# Caenorhabditis elegans Large ribosomal subunit protein uL15 (CELE_Y37E3.8)

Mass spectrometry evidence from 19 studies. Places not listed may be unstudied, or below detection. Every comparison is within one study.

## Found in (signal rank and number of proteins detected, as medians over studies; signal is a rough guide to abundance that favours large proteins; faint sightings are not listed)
adult worm	rank 31 of 2100 (1 study)
whole body	rank 120 of 4900 (4 studies, 25 to 460)
young adult	rank 130 of 4900 (3 studies, 73 to 420)
whole organism	rank 120 of 3800 (3 studies, 44 to 120)
gonad	rank 100 of 2500 (1 study)
intestine	rank 140 of 2100 (1 study)
larva	rank 180 of 3300 (1 study)
germline	rank 120 of 720 (1 study)
whole animal	rank 380 of 4100 (2 studies, 140 to 620)
dauer larva	rank 450 of 3100 (1 study)

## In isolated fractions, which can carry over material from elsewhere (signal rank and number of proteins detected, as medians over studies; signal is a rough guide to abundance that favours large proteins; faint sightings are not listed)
larva, soluble fraction	rank 80 of 790 (1 study)
whole-animal lysate, insoluble fraction	rank 200 of 2700 (1 study)
whole-animal lysate, soluble fraction	rank 250 of 4000 (1 study)

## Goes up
L3 larvae (exiting dauer) vs dauer larvae [whole daf-2(e1370) mutant Caenorhabditis elegans larvae]: 4.5-fold (n=3)
added Hsp16.2 vs no added chaperone [insoluble fraction of lysate from non-synchronized hsp-17 deletion Caenorhabditis elegans heated at 37 °C]: 4.4-fold (n=4)

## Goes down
adult day 10 vs adult day 1 [single whole adult Caenorhabditis elegans worms]: 2.7-fold (n=10)
adult day 5 vs adult day 1 [single whole adult Caenorhabditis elegans worms]: 3.4-fold (n=11)
UV-B (60 mJ/cm2, 6 h) vs mock treatment [whole L1 larvae of Caenorhabditis elegans (wild type N2)]: 1.6-fold (n=5)
day 5 vs day 1 of adulthood, wild type [whole adult C. elegans worms]: 2.6-fold (n=4)
day 15 vs day 1 of adulthood, wild type [whole adult C. elegans worms]: 3.3-fold (n=4)
tif-1A RNAi vs control RNAi at adult day 12 [whole adult Caenorhabditis elegans worms fed E. coli HT115]: 1.8-fold (n=5)
adult day 12 vs adult day 2, both control RNAi [whole adult Caenorhabditis elegans worms fed E. coli HT115]: 2-fold (n=5)
200 µg/mL silica nanoparticles vs water mock control [whole 4-day-old adult Caenorhabditis elegans EG1285 unc-47p::GFP GABAergic reporter worms]: 2.5-fold (n=6)